## Proteome of FACS-isolated type II pneumocytes from A/J mouse lungs (rows 1–537 of 1612)

Type II pneumocytes are the alveolar epithelial cells that make and secrete pulmonary surfactant, and they are considered a cell of origin for lung adenocarcinoma. Here they were isolated from perfused, dispase-digested lungs of young adult A/J mice, a strain susceptible to lung tumours, by fluorescence-activated sorting. Immune and blood-derived cells were excluded with antibodies (CD45, CD11b, CD11c, F4/80, CD19, CD16/32), and granular high-side-scatter cells were kept. Material from male and female mice breathing filtered air or whole-body cigarette smoke over several weeks is combined here, with lungs from three mice pooled per sample.

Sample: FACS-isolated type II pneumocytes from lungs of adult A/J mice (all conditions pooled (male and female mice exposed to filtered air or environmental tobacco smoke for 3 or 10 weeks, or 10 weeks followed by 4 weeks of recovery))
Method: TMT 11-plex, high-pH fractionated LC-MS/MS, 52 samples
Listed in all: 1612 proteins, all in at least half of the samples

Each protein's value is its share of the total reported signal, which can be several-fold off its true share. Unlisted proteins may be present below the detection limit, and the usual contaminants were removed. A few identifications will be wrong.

Cbr2	26%
Hist1h2bp/H2bc4/H2bc18/…	5.6%
Actb	3.2%
Hsp90b1	0.89%
Fasn	0.89%
Ces1d	0.86%
Atp5f1a	0.84%
Aldh2	0.76%
Myh14	0.56%
Krt19	0.56%
P4hb	0.56%
Plec	0.49%
Tkt	0.48%
Hspd1	0.43%
Prdx6	0.42%
Pdia3	0.41%
Pc	0.39%
Hnrnpk	0.38%
Krt8	0.37%
Fabp5	0.36%
Phb2	0.36%
Anxa6	0.34%
Eef1a1	0.33%
Etfb	0.33%
Slc25a5	0.33%
Hsd17b4	0.31%
Vcp	0.31%
Prdx1	0.31%
Cat	0.31%
Lyz2	0.31%
Lmna	0.3%
Atp5f1b	0.3%
Mdh2	0.29%
Calr	0.28%
Anxa2	0.28%
Anxa3	0.28%
Myh9	0.27%
Ahnak	0.27%
H2aj/H2ac12/H2ac15/…	0.27%
Msn	0.26%
Idh2	0.26%
Tubb4b	0.26%
Idh3a	0.26%
Glud1	0.26%
Cycs	0.26%
Hspa8	0.26%
Mthfd1	0.26%
Acly	0.25%
Hadha	0.25%
Selenbp1/Selenbp2	0.25%
H3-3a/H3c2/H3c1/…	0.25%
Hsp90ab1	0.24%
Acadl	0.23%
Uqcrb	0.23%
Anxa5	0.23%
Dlat	0.23%
Tuba1b	0.23%
H4c1	0.23%
Atp6v1a	0.23%
Immt	0.23%
Acaa2	0.23%
Uqcrc1	0.22%
Tagln2	0.22%
Glo1	0.22%
Iqgap1	0.22%
Got2	0.22%
Dlst	0.21%
Oat	0.21%
Ogdh	0.21%
Sucla2	0.2%
Eef2	0.2%
Acot2	0.2%
Sdha	0.2%
Anxa1	0.2%
Acat1	0.2%
Lmnb1	0.19%
Sec14l3	0.19%
Ivd	0.19%
Aldh6a1	0.19%
Aldh4a1	0.19%
Scp2	0.18%
Hspa5	0.18%
Hspe1	0.18%
Hsp90aa1	0.18%
Krt7	0.18%
Gstm1	0.17%
Maob	0.17%
Krt18	0.17%
Dpysl2	0.17%
Ezr	0.17%
Flnb	0.17%
Dld	0.16%
Actn4	0.16%
Por	0.16%
Phb1	0.16%
Rpl6	0.16%
Ganab	0.16%
Ywhaz	0.15%
Eci1	0.15%
Sod2	0.15%
Tst	0.15%
Ak3	0.15%
Sdhb	0.15%
Pdha1	0.15%
Akr1a1	0.15%
Cct7	0.15%
Aldh1a1	0.14%
Cs	0.14%
Ddost	0.14%
Ldha	0.14%
Hnrnpu	0.14%
Tln1	0.14%
Tufm	0.14%
Ldhb	0.14%
Gapdh	0.13%
Pkm	0.13%
Gatd3	0.13%
Echs1	0.13%
Sptan1	0.13%
Pdia4	0.13%
Sfpq	0.13%
Cox4i1	0.13%
Hadh	0.13%
Cct6a	0.13%
Pgk1	0.12%
Adk	0.12%
Sptbn1	0.12%
Cltc	0.12%
Hyou1	0.12%
Acadvl	0.12%
Ppl	0.12%
Rpl10/Rpl10l	0.12%
Pabpc1	0.12%
Hnrnpa2b1	0.12%
Taldo1	0.11%
Acadm	0.11%
Acads	0.11%
Hsd17b10	0.11%
Mvp	0.11%
Ran	0.11%
Nme1	0.11%
Vdac1	0.11%
Pcca	0.11%
Hspa9	0.11%
Crocc2	0.11%
Snd1	0.11%
Anxa4	0.11%
Suclg2	0.11%
Hadhb	0.11%
Pccb	0.1%
Eno1	0.1%
Uqcrq	0.1%
Hdlbp	0.1%
Lmo7	0.1%
Dcxr	0.1%
Cct8	0.1%
Rpl4	0.1%
Aldh1l1	0.1%
Ptgs1	0.1%
Acaca	0.1%
Khsrp	0.1%
Tppp3	0.1%
Lap3	0.1%
Akr1b1	0.1%
Hk1	0.099%
Ech1	0.097%
Eif3a	0.097%
Hnrnpm	0.096%
Ddx17	0.095%
Gsn	0.093%
Cbr1	0.093%
Decr1	0.093%
Ndufs1	0.093%
Ncl	0.092%
Ahcy	0.091%
Tjp2	0.09%
Prdx2	0.09%
Cgn	0.089%
Cox6c	0.089%
Aco2	0.087%
Erp44	0.087%
Pdhb	0.086%
Cct5	0.086%
Ddx3x/D1Pas1	0.085%
Vcl	0.085%
Ppia	0.085%
Fh	0.084%
Cct2	0.084%
Myl12a	0.084%
Ddx5	0.084%
Hnrnpf	0.083%
Srsf1	0.082%
Uqcrc2	0.082%
Ruvbl2	0.082%
Tpm1	0.082%
Ctnnb1	0.081%
Rps2	0.079%
Dync1h1	0.079%
Dnm2	0.078%
Enpep	0.078%
Rbm14	0.078%
Ppib	0.077%
Sord	0.077%
Copa	0.077%
Npm1	0.077%
Rps3a	0.076%
Hibch	0.076%
Srsf3	0.074%
Oxct1	0.074%
Lonp1	0.073%
Cndp2	0.073%
H1-4	0.073%
Acad10	0.072%
Dhx9	0.072%
Acsl1	0.071%
Park7	0.07%
Nipsnap1	0.069%
Acsl4	0.069%
Rpn1	0.069%
Dhrs4	0.068%
Rps12	0.068%
Cox5a	0.068%
Sftpd	0.068%
Srsf6	0.068%
Lima1	0.068%
Rpsa	0.068%
Oplah	0.067%
Scgb1a1	0.067%
Rps16	0.067%
Bphl	0.067%
Gstt1	0.066%
St13	0.066%
Pgd	0.066%
Cyp2f2	0.065%
Rps7	0.065%
Rps3	0.065%
Ssbp1	0.065%
Cct4	0.064%
Eef1d	0.064%
Uqcrfs1	0.064%
Eci2	0.064%
Gpx1	0.064%
Gns	0.063%
Cct3	0.063%
Eif4b	0.062%
Ndufv1	0.062%
Sec16a	0.062%
Anxa11	0.061%
Nucb2	0.061%
Ctnna1	0.061%
Pdhx	0.061%
G6pdx	0.06%
Gsta3	0.06%
Myh6	0.06%
Bpifb1	0.06%
Macroh2a1	0.06%
Pebp1	0.06%
Acsl5	0.06%
Rack1	0.06%
Idh3g	0.06%
Rps11	0.059%
Gsta4	0.058%
Hnrnpul2	0.058%
Acss1	0.058%
Prkcsh	0.058%
Atp1a1	0.058%
Mapk3	0.057%
Ube2v2	0.057%
Arpc4	0.057%
Flna	0.057%
Aldoa	0.057%
Cox7a2	0.057%
Psme1	0.057%
Uba1	0.056%
Nono	0.056%
Rpl3	0.056%
Prdx4	0.056%
Txndc12	0.056%
Gstp1/Gstp2	0.055%
Lrp2	0.055%
Syncrip	0.054%
Atp6v1e1	0.054%
Srsf7	0.054%
Naxe	0.054%
Purb	0.053%
Serpinb6	0.053%
Smc3	0.053%
Rps27a/Uba52/Ubb/…	0.053%
Alad	0.052%
Ckmt1	0.052%
Eprs1	0.052%
Eif4a1	0.052%
Kyat3	0.052%
Rpl8	0.052%
Idh1	0.052%
Copb2	0.052%
Rpl12	0.052%
Gstt3	0.052%
H6pd	0.052%
Rab11b/Rab11a	0.052%
Gpt	0.052%
Idh3b	0.051%
Rpl13a	0.051%
Spr	0.051%
Cox5b	0.051%
Ndufa2	0.051%
Naxd	0.05%
Atp5pd	0.05%
Maoa	0.05%
Sqor	0.05%
Tpm4	0.05%
Aldh3a1	0.05%
Rpl18	0.049%
Sdr39u1	0.049%
Srrt	0.049%
Serpinh1	0.049%
Gfpt1	0.049%
Kpnb1	0.049%
Utrn	0.049%
Eef1g	0.048%
Atp5if1	0.048%
Slc25a3	0.048%
Pcbp1	0.048%
Auh	0.048%
Psma7	0.048%
Actr3	0.047%
Ctps1	0.047%
Mapk1	0.047%
Cstf2	0.047%
Dsp	0.047%
Pdcd6ip	0.046%
Mccc2	0.046%
Gpd2	0.046%
Tcp1	0.046%
Cyc1	0.046%
Uba2	0.046%
Rps18	0.046%
Slc25a24	0.046%
Dars1	0.046%
Atp6v1b2	0.046%
Niban2	0.045%
Pls3	0.045%
Glod4	0.045%
Ephx1	0.045%
Uggt1	0.045%
Ddx39b	0.045%
Aco1	0.045%
Abhd14b	0.045%
Lcp1	0.045%
Smc1a	0.044%
Nnt	0.044%
Csnk2b	0.044%
Prdx5	0.044%
Slc25a10	0.044%
Ahcyl2	0.044%
Clpp	0.044%
Sec31a	0.044%
Clic1	0.044%
Pck2	0.044%
Baiap2l1	0.043%
Tra2b	0.043%
Vdac2	0.043%
Opa1	0.043%
Caprin1	0.043%
Pygb	0.043%
Paics	0.042%
Crocc	0.042%
Acad8	0.042%
Matr3	0.042%
Hp	0.042%
Acox1	0.042%
Etfa	0.042%
Ywhag	0.041%
Rpl31	0.041%
Tuba4a	0.041%
Ddx1	0.041%
Hcfc1	0.041%
Akr1b8	0.041%
Gsto1	0.041%
Me1	0.041%
Lrpap1	0.04%
Pgm1	0.04%
Rps21	0.04%
Clta	0.04%
Nherf2	0.04%
Sars1	0.04%
Ank3	0.04%
Ca2	0.039%
Ddb1	0.039%
Rpl13	0.039%
Acot7	0.039%
Pacsin2	0.039%
H2-Aa	0.039%
H2-Ab1	0.039%
Serpinb6b	0.039%
Txnrd1	0.039%
Aox3	0.039%
S100a13	0.039%
Sarnp	0.039%
Tra2a	0.039%
Hspa4	0.039%
Rpl23	0.039%
Rpl5	0.039%
Apeh	0.038%
Srsf2	0.038%
Atp5pf	0.038%
Etfdh	0.038%
Coro1c	0.038%
Myh8	0.038%
Dcps	0.038%
Prps2	0.038%
Eppk1	0.038%
Myo1c	0.038%
Rps29	0.037%
Tpm3-rs7	0.037%
Mtch2	0.037%
Iars2	0.037%
Ctnnd1	0.037%
Atp5f1c	0.037%
Sri	0.037%
Tmod3	0.037%
Farsb	0.037%
Nipsnap2	0.037%
Eif4h	0.037%
Ppp1r12a	0.037%
Myh1	0.037%
Mccc1	0.036%
Tcerg1	0.036%
Abhd11	0.036%
Rps25	0.036%
Rpl7a	0.036%
Ppp2r1a	0.036%
Ap2b1	0.036%
Cavin2	0.036%
Sfxn3	0.036%
Pgam1	0.035%
Cttn	0.035%
Mpst	0.035%
Aldh7a1	0.035%
Fubp3	0.035%
Snx3	0.035%
Cxcl15	0.035%
Diaph1	0.035%
Psmd1	0.035%
Psmd5	0.035%
Ptgr1	0.035%
Pdxdc1	0.034%
Mdh1	0.034%
Rida	0.034%
Get3	0.033%
Eftud2	0.033%
Micos13	0.033%
Psma1	0.033%
Cox6b1	0.033%
Snx4	0.033%
Gsr	0.033%
Jup	0.033%
Atp5mf	0.033%
Prdx3	0.033%
Ptbp1	0.033%
Trap1	0.033%
Blvrb	0.033%
Pcbd2	0.033%
Rbm39	0.033%
Got1	0.033%
Fam136a	0.032%
Hnrnpl	0.032%
Ehhadh	0.032%
Fdxr	0.032%
Echdc3	0.032%
Pfn1	0.032%
Rps9	0.032%
Rilp	0.032%
Trim28	0.032%
Psme2	0.032%
Twf1	0.032%
Uap1l1	0.032%
Ak2	0.031%
H1-0	0.031%
Ndufb3	0.031%
Bcat2	0.031%
Sntb1	0.031%
Dhx15	0.031%
Rps15a	0.031%
Ruvbl1	0.031%
Smarcc2	0.031%
Suox	0.031%
Ndufv3	0.031%
Elavl1	0.031%
Rps4x	0.031%
Esd	0.031%
Eif4a3	0.031%
Nfs1	0.03%
Snrpd3	0.03%
Hnrnpc	0.03%
Anp32a	0.03%
Gclc	0.03%
Tf	0.03%
Pa2g4	0.03%
Rbbp7	0.03%
Abca3	0.03%
Hnrnpa3	0.03%
Hint2	0.03%
Aacs	0.03%
Rnh1	0.03%
Ugp2	0.029%
Ddx46	0.029%
Pfkl	0.029%
Hmgcl	0.029%
Snx2	0.029%
Pycr2	0.029%
Srrm2	0.029%
Rps19	0.029%
Cpt2	0.029%
Tpm3	0.029%
Chi3l1	0.029%
Gpx4	0.028%
Rai14	0.028%
Ap1b1	0.028%
Rrbp1	0.028%
Plpbp	0.028%
Gpd1l	0.028%
Sf3b3	0.028%
Fkbp4	0.028%
Mbnl2	0.028%
Psmc4	0.028%
Psmb4	0.028%
Npc2	0.028%
Eif3b	0.028%
Fah	0.028%
Rpl28	0.028%
Gpd1	0.028%
Cavin1	0.028%
Suclg1	0.028%
Camk2d	0.027%
Slc25a20	0.027%
Magoh/Magohb	0.027%

Carbonyl reductase 2 (Cbr2), a protein highly expressed in the mouse lung epithelium, leads the list by a wide margin. Several proteins that fit a lipid-synthesizing, surfactant-producing epithelial cell rank high, including fatty acid synthase, ATP-citrate lyase, pyruvate carboxylase, peroxiredoxin-6 and lysozyme C-2, along with the simple-epithelial keratins 8 and 19. The cells were selected mainly by excluding immune markers, so other lung epithelial cells such as club cells may contribute some of the signal.